ZMO1764 – ErfK/YbiS/YcfS/YnhG family protein in Zymomonas mobilis

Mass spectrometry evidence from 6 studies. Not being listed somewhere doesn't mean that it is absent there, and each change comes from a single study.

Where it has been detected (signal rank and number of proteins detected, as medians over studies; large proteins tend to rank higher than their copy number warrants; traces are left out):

- cultured cells: rank 390 of 1500 (6 studies, 280 to 540)

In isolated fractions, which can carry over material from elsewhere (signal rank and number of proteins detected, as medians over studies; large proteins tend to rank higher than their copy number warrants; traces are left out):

- cultured cells, culture medium: rank 150 of 1200 (1 study)

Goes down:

- cellobiose-adapted growth vs glucose growth — extracellular fraction (culture supernatant) of Zymomonas mobilis ZM4 expressing Caulobacter crescentus glycosyl hydrolase GH3 — 3.3× (n=3)
- sucrose-adapted growth vs glucose growth — extracellular fraction (culture supernatant) of Zymomonas mobilis ZM4 expressing Caulobacter crescentus glycosyl hydrolase GH3 — 1.5× (n=3)
- 25% hydrolysate vs minimal medium — Zymomonas mobilis ZM4 cultures grown anaerobically — 1.5× (n=3)
- 50% hydrolysate vs minimal medium — Zymomonas mobilis ZM4 cultures grown anaerobically — 2.2× (n=3)
- 100% hydrolysate vs minimal medium — Zymomonas mobilis ZM4 cultures grown anaerobically — 3.7× (n=3)
- 0.15 M isobutanol vs untreated minimal medium — Zymomonas mobilis ZM4 cultures grown anaerobically — 1.6× (n=4)